## Protein abundance in liver from human multi-organ donors [1-240 of 4806]

Liver tissue was taken from brain-dead multi-organ donors who were normoglycemic, prediabetic or had type 2 diabetes. Type 2 diabetes was diagnosed clinically, prediabetes was defined by glycated hemoglobin (HbA1c), and here the groups are combined to describe the liver proteome as a whole. The donors spent days in intensive care and often received insulin and glucocorticoids, which can influence liver protein levels.

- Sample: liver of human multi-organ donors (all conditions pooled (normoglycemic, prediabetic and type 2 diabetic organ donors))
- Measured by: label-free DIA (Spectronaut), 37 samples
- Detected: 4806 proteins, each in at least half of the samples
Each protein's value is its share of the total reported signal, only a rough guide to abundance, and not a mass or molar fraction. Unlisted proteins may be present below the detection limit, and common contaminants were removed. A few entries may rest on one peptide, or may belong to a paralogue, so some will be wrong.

GSTA1 (Glutathione S-transferase A1): 32000 ppm; ACTB/ACTG1 (Actin, cytoplasmic 1): 16000 ppm; FABP1 (Fatty acid-binding protein, liver): 14000 ppm; HBD (Hemoglobin subunit delta): 14000 ppm; ADH1B (All-trans-retinol dehydrogenase [NAD(+)] ADH1B): 13000 ppm; ALDOB (Fructose-bisphosphate aldolase B): 12000 ppm; HBA1 (Hemoglobin subunit alpha): 11000 ppm; P4HB (Protein disulfide-isomerase): 9900 ppm; EEF1A1 (Elongation factor 1-alpha 1): 9700 ppm; H2AX (Histone H2AX): 9300 ppm; ACAA2 (3-ketoacyl-CoA thiolase, mitochondrial): 9000 ppm; CYB5A (Cytochrome b5): 8600 ppm; ALDH2 (Aldehyde dehydrogenase, mitochondrial): 8600 ppm; CPS1 (Carbamoyl-phosphate synthase [ammonia], mitochondrial): 8400 ppm; HBB (Hemoglobin subunit beta): 8100 ppm; HMGCS2 (Hydroxymethylglutaryl-CoA synthase, mitochondrial): 7200 ppm; FBP1 (Fructose-1,6-bisphosphatase 1): 7200 ppm; SOD1 (Superoxide dismutase [Cu-Zn]): 6400 ppm; H2BC12/H2BC12L/H2BC5/… (Histone H2B type 1-K): 6400 ppm; EPHX1 (Epoxide hydrolase 1): 6200 ppm; GLUD1 (Glutamate dehydrogenase 1, mitochondrial): 5900 ppm; ATP5F1B (ATP synthase F(1) complex subunit beta, mitochondrial): 5500 ppm; IDH1 (Isocitrate dehydrogenase [NADP] cytoplasmic): 5400 ppm; ADH1A (Alcohol dehydrogenase 1A): 5200 ppm; AGXT (Alanine--glyoxylate aminotransferase): 5200 ppm; HSP90B1 (Endoplasmin): 5200 ppm; H4C1 (Histone H4): 5100 ppm; NNMT (Nicotinamide N-methyltransferase): 5000 ppm; PEBP1 (Phosphatidylethanolamine-binding protein 1): 4700 ppm; RPS27A (Ubiquitin-ribosomal protein eS31 fusion protein): 4500 ppm.
DCXR (L-xylulose reductase): 4500 ppm; GAPDH (Glyceraldehyde-3-phosphate dehydrogenase): 4400 ppm; HP (Haptoglobin): 4400 ppm; CES1 (Liver carboxylesterase 1): 4300 ppm; CAT (Catalase): 4300 ppm; ASS1 (Argininosuccinate synthase): 4100 ppm; AKR1C1 (Aldo-keto reductase family 1 member C1): 4100 ppm; PRDX6 (Peroxiredoxin-6): 4000 ppm; CALR (Calreticulin): 3900 ppm; MGST1 (Microsomal glutathione S-transferase 1): 3700 ppm; DDT (D-dopachrome decarboxylase): 3700 ppm; ACTA2 (Actin, aortic smooth muscle): 3600 ppm; ALDH1A1 (Aldehyde dehydrogenase 1A1): 3500 ppm; HSPA5 (Endoplasmic reticulum chaperone BiP): 3500 ppm; RIDA (2-iminobutanoate/2-iminopropanoate deaminase): 3500 ppm; ADH1C (Alcohol dehydrogenase 1C): 3500 ppm; PRDX1 (Peroxiredoxin-1): 3300 ppm; PRDX3 (Thioredoxin-dependent peroxide reductase, mitochondrial): 3300 ppm; PPIB (Peptidyl-prolyl cis-trans isomerase B): 3300 ppm; ABAT (4-aminobutyrate aminotransferase, mitochondrial): 3300 ppm; DECR1 (2,4-dienoyl-CoA reductase [(3E)-enoyl-CoA-producing], mitochondrial): 3200 ppm; PDIA3 (Protein disulfide-isomerase A3): 3200 ppm; KRT18 (Keratin, type I cytoskeletal 18): 3200 ppm; KRT8 (Keratin, type II cytoskeletal 8): 3100 ppm; ACAT1 (Acetyl-CoA acetyltransferase, mitochondrial): 2900 ppm; ARG1 (Arginase-1): 2900 ppm; HBG1 (Hemoglobin subunit gamma-1): 2900 ppm; KATNA1 (Katanin p60 ATPase-containing subunit A1): 2900 ppm; TRIM4 (E3 ubiquitin-protein ligase TRIM4): 2800 ppm; HSPD1 (60 kDa heat shock protein, mitochondrial): 2800 ppm.
TUBB4B (Tubulin beta-4B chain): 2800 ppm; HSPE1 (10 kDa heat shock protein, mitochondrial): 2700 ppm; TST (Thiosulfate sulfurtransferase): 2700 ppm; GSTA2 (Glutathione S-transferase A2): 2600 ppm, seen in 36 of 37; ADH4 (All-trans-retinol dehydrogenase [NAD(+)] ADH4): 2600 ppm; DEFA1/DEFA3 (Neutrophil defensin 1): 2500 ppm; AOX1 (Aldehyde oxidase): 2500 ppm; CBR1 (Carbonyl reductase [NADPH] 1): 2500 ppm; UGP2 (UTP--glucose-1-phosphate uridylyltransferase): 2500 ppm; GATM (Glycine amidinotransferase, mitochondrial): 2400 ppm; ETFB (Electron transfer flavoprotein subunit beta): 2400 ppm; CHD6 (Chromodomain-helicase-DNA-binding protein 6): 2400 ppm; GRHPR (Glyoxylate reductase/hydroxypyruvate reductase): 2300 ppm; TPI1 (Triosephosphate isomerase): 2300 ppm; ACSL1 (Long-chain-fatty-acid--CoA ligase 1): 2300 ppm; HADH (Hydroxyacyl-coenzyme A dehydrogenase, mitochondrial): 2200 ppm; AP3B2 (AP-3 complex subunit beta-2): 2200 ppm, seen in 34 of 37; HSPA8 (Heat shock cognate 71 kDa protein): 2200 ppm; IDH2 (Isocitrate dehydrogenase [NADP], mitochondrial): 2100 ppm; PCK2 (Phosphoenolpyruvate carboxykinase [GTP], mitochondrial): 2100 ppm; OTC (Ornithine transcarbamylase, mitochondrial): 2100 ppm; ALDH6A1 (Methylmalonate-semialdehyde/malonate-semialdehyde dehydrogenase [acylating], mitochondrial): 2100 ppm; SORD (Sorbitol dehydrogenase): 2100 ppm; S100A9 (Protein S100-A9): 2100 ppm; HADHB (Trifunctional enzyme subunit beta, mitochondrial): 2100 ppm; H1-4 (Histone H1.4): 2100 ppm; GSTO1 (Glutathione S-transferase omega-1): 2100 ppm; LDHA (L-lactate dehydrogenase A chain): 2000 ppm; BAZ1A (Bromodomain adjacent to zinc finger domain protein 1A): 2000 ppm; ATP5F1A (ATP synthase F(1) complex subunit alpha, mitochondrial): 2000 ppm.
PGM1 (Phosphoglucomutase-1): 2000 ppm; BHMT2 (S-methylmethionine--homocysteine S-methyltransferase BHMT2): 2000 ppm; MAOB (Amine oxidase [flavin-containing] B): 1900 ppm; SOD2 (Superoxide dismutase [Mn], mitochondrial): 1900 ppm; HSPA1L (Heat shock 70 kDa protein 1-like): 1900 ppm; UGT2B4 (UDP-glucuronosyltransferase 2B4): 1900 ppm; AKR1C4 (Aldo-keto reductase family 1 member C4): 1800 ppm; ETFA (Electron transfer flavoprotein subunit alpha, mitochondrial): 1800 ppm; H3-7 (Histone H3-7): 1800 ppm; ALDH4A1 (Delta-1-pyrroline-5-carboxylate dehydrogenase, mitochondrial): 1800 ppm; TUBA1B (Tubulin alpha-1B chain): 1800 ppm; CALM1/CALM2/CALM3 (Calmodulin-1): 1800 ppm; HADHA (Trifunctional enzyme subunit alpha, mitochondrial): 1700 ppm; TRAPPC2L (Trafficking protein particle complex subunit 2-like protein): 1700 ppm, seen in 36 of 37; H3C1 (Histone H3.1): 1700 ppm; BRD8 (Bromodomain-containing protein 8): 1700 ppm; FGB (Fibrinogen beta chain): 1700 ppm; FTCD (Formimidoyltransferase-cyclodeaminase): 1600 ppm; ANXA6 (Annexin A6): 1600 ppm; ECHS1 (Enoyl-CoA hydratase, mitochondrial): 1600 ppm; ECH1 (Delta(3,5)-Delta(2,4)-dienoyl-CoA isomerase, mitochondrial): 1600 ppm; SAA1 (Serum amyloid A-1 protein): 1600 ppm; CANX (Calnexin): 1600 ppm; ACADSB (Short/branched chain specific acyl-CoA dehydrogenase, mitochondrial): 1500 ppm; AKR1A1 (Aldo-keto reductase family 1 member A1): 1500 ppm; CTSD (Cathepsin D): 1500 ppm; MIF (Macrophage migration inhibitory factor): 1500 ppm; HSP90AA1 (Heat shock protein HSP 90-alpha): 1500 ppm; BHMT (Betaine--homocysteine S-methyltransferase 1): 1500 ppm; CTSB (Cathepsin B): 1500 ppm.
ACSM2B (Acyl-coenzyme A synthetase ACSM2B, mitochondrial): 1500 ppm; SDHA (Succinate dehydrogenase [ubiquinone] flavoprotein subunit, mitochondrial): 1500 ppm; MDH2 (Malate dehydrogenase, mitochondrial): 1500 ppm; ALDH1L1 (Cytosolic 10-formyltetrahydrofolate dehydrogenase): 1500 ppm; AKR1D1 (Aldo-keto reductase family 1 member D1): 1500 ppm; SELENBP1 (Methanethiol oxidase): 1500 ppm; BDH1 (D-beta-hydroxybutyrate dehydrogenase, mitochondrial): 1400 ppm; UGT1A9 (UDP-glucuronosyltransferase 1A9): 1400 ppm; BLVRB (Flavin reductase (NADPH)): 1400 ppm; PGRMC1 (Membrane-associated progesterone receptor component 1): 1400 ppm; NME2 (Nucleoside diphosphate kinase B): 1400 ppm; ALDOA (Fructose-bisphosphate aldolase A): 1400 ppm; MTHFD1 (C-1-tetrahydrofolate synthase, cytoplasmic): 1300 ppm; S100A8 (Protein S100-A8): 1300 ppm; VIM (Vimentin): 1300 ppm; PGK1 (Phosphoglycerate kinase 1): 1300 ppm; CFL1 (Cofilin-1): 1300 ppm; ACAA1 (3-ketoacyl-CoA thiolase, peroxisomal): 1300 ppm; COX6B1 (Cytochrome c oxidase subunit 6B1): 1300 ppm; SHMT1 (Serine hydroxymethyltransferase, cytosolic): 1300 ppm; SCP2 (Sterol carrier protein 2): 1300 ppm; TKFC (Triokinase/FMN cyclase): 1300 ppm; THADA (tRNA (32-2'-O)-methyltransferase regulator THADA): 1300 ppm, seen in 36 of 37; FMO3 (Flavin-containing monooxygenase 3): 1300 ppm; AHCY (Adenosylhomocysteinase): 1200 ppm; FTL (Ferritin light chain): 1200 ppm; PDIA4 (Protein disulfide-isomerase A4): 1200 ppm; ALB (Albumin): 1200 ppm; DBI (Acyl-CoA-binding protein): 1200 ppm; PRDX5 (Peroxiredoxin-5, mitochondrial): 1200 ppm.
AK2 (Adenylate kinase 2, mitochondrial): 1200 ppm; HSD17B4 (Peroxisomal multifunctional enzyme type 2): 1200 ppm; MT2A (Metallothionein-2): 1200 ppm; ORM1 (Alpha-1-acid glycoprotein 1): 1200 ppm; FGG (Fibrinogen gamma chain): 1100 ppm; LMNA (Prelamin-A/C): 1100 ppm; CA2 (Carbonic anhydrase 2): 1100 ppm; EFTUD2 (116 kDa U5 small nuclear ribonucleoprotein component): 1100 ppm, seen in 36 of 37; PTPN23 (Tyrosine-protein phosphatase non-receptor type 23): 1100 ppm; YWHAZ (14-3-3 protein zeta/delta): 1100 ppm; LGALS1 (Galectin-1): 1100 ppm; PTGR1 (Prostaglandin reductase 1): 1100 ppm; GANAB (Neutral alpha-glucosidase AB): 1100 ppm; GOT2 (Aspartate aminotransferase, mitochondrial): 1100 ppm; CYP2C9 (Cytochrome P450 2C9): 1100 ppm; MAT1A (S-adenosylmethionine synthase isoform type-1): 1100 ppm; HSPA1A/HSPA1B (Heat shock 70 kDa protein 1A): 1100 ppm; EEF2 (Elongation factor 2): 1100 ppm; PYGL (Glycogen phosphorylase, liver form): 1100 ppm; PARK7 (Parkinson disease protein 7): 1100 ppm; FH (Fumarate hydratase, mitochondrial): 1100 ppm; ACY1 (Aminoacylase-1): 1100 ppm; MPST (3-mercaptopyruvate sulfurtransferase): 1100 ppm; PTPRJ (Receptor-type tyrosine-protein phosphatase eta): 1000 ppm; ENO1 (Alpha-enolase): 1000 ppm; SERPINA1 (Alpha-1-antitrypsin): 1000 ppm; CYP2E1 (Cytochrome P450 2E1): 1000 ppm; PRDX2 (Peroxiredoxin-2): 1000 ppm; SMC5 (Structural maintenance of chromosomes protein 5): 1000 ppm; RPSA (Small ribosomal subunit protein uS2): 1000 ppm.
CMBL (Carboxymethylenebutenolidase homolog): 1000 ppm; DSC2 (Desmocollin-2): 1000 ppm, seen in 36 of 37; COX5A (Cytochrome c oxidase subunit 5A, mitochondrial): 1000 ppm; HSD17B6 (17-beta-hydroxysteroid dehydrogenase type 6): 1000 ppm; ACTN4 (Alpha-actinin-4): 1000 ppm; ADH6 (Alcohol dehydrogenase 6): 1000 ppm; S100A10 (Protein S100-A10): 990 ppm; UGDH (UDP-glucose 6-dehydrogenase): 990 ppm; SULT1A1 (Sulfotransferase 1A1): 990 ppm; YWHAE (14-3-3 protein epsilon): 990 ppm; SULT2A1 (Sulfotransferase 2A1): 990 ppm; RACK1 (Small ribosomal subunit protein RACK1): 980 ppm; SON (Protein SON): 980 ppm; ASL (Argininosuccinate lyase): 970 ppm; IFIT3 (Interferon-induced protein with tetratricopeptide repeats 3): 960 ppm, seen in 36 of 37; LAP3 (Cytosol aminopeptidase): 950 ppm; PC (Pyruvate carboxylase, mitochondrial): 940 ppm; HSD11B1 (11-beta-hydroxysteroid dehydrogenase 1): 940 ppm; ACADS (Short-chain specific acyl-CoA dehydrogenase, mitochondrial): 940 ppm; CLTC (Clathrin heavy chain 1): 930 ppm; CYP2C8 (Cytochrome P450 2C8): 930 ppm; SHMT2 (Serine hydroxymethyltransferase, mitochondrial): 920 ppm; HSP90AB1 (Heat shock protein HSP 90-beta): 910 ppm; VDAC1 (Non-selective voltage-gated ion channel VDAC1): 910 ppm; ECHDC2 (Enoyl-CoA hydratase domain-containing protein 2, mitochondrial): 900 ppm, seen in 36 of 37; TPM4 (Tropomyosin alpha-4 chain): 900 ppm; ANXA4 (Annexin A4): 900 ppm; EHHADH (Peroxisomal bifunctional enzyme): 900 ppm; PHB1 (Prohibitin 1): 890 ppm; EIF5A (Eukaryotic translation initiation factor 5A-1): 880 ppm.
RPL8 (Large ribosomal subunit protein uL2): 880 ppm; HPD (4-hydroxyphenylpyruvate dioxygenase): 880 ppm; GPD1 (Glycerol-3-phosphate dehydrogenase [NAD(+)], cytoplasmic): 870 ppm; CBR3 (Carbonyl reductase [NADPH] 3): 860 ppm; AEBP1 (Adipocyte enhancer-binding protein 1): 860 ppm, seen in 35 of 37; PCBD1 (Pterin-4-alpha-carbinolamine dehydratase): 860 ppm; HIBCH (3-hydroxyisobutyryl-CoA hydrolase, mitochondrial): 850 ppm; FBP2 (Fructose-1,6-bisphosphatase isozyme 2): 850 ppm; MYH9 (Myosin-9): 840 ppm; ASPDH (Aspartate dehydrogenase domain-containing protein): 840 ppm; HSPB1 (Heat shock protein beta-1): 830 ppm; MYL6 (Myosin light polypeptide 6): 830 ppm; SCCPDH (Saccharopine dehydrogenase-like oxidoreductase): 830 ppm; PCK2 (Isoform of Q16822, Phosphoenolpyruvate carboxykinase): 820 ppm, seen in 35 of 37; CACNA2D2 (Voltage-dependent calcium channel subunit alpha-2/delta-2): 820 ppm; RPS14 (Small ribosomal subunit protein uS11): 810 ppm; RPS20 (Small ribosomal subunit protein uS10): 810 ppm; EEF1G (Elongation factor 1-gamma): 800 ppm; RRBP1 (Ribosome-binding protein 1): 790 ppm; HMGCL (Hydroxymethylglutaryl-CoA lyase, mitochondrial): 790 ppm; PYGB (Glycogen phosphorylase, brain form): 790 ppm; SPTLC2 (Serine palmitoyltransferase 2): 780 ppm; GLYAT (Glycine N-acyltransferase): 780 ppm, seen in 36 of 37; PGD (6-phosphogluconate dehydrogenase, decarboxylating): 780 ppm; R3HCC1 (R3H and coiled-coil domain-containing protein 1): 770 ppm, seen in 36 of 37; PRDX4 (Peroxiredoxin-4): 770 ppm; APCS (Serum amyloid P-component): 770 ppm; PRELP (Prolargin): 760 ppm; ANXA5 (Annexin A5): 760 ppm; NADK2 (NAD kinase 2, mitochondrial): 760 ppm.

Hepatocyte enzymes rank highly, among them GSTA1, FABP1, ALDOB, CPS1, ASS1, AGXT, FBP1 and HMGCS2, which cover detoxification, the urea cycle, gluconeogenesis and ketogenesis. Hemoglobin chains reflect blood retained in this highly perfused organ, while haptoglobin is itself secreted by hepatocytes.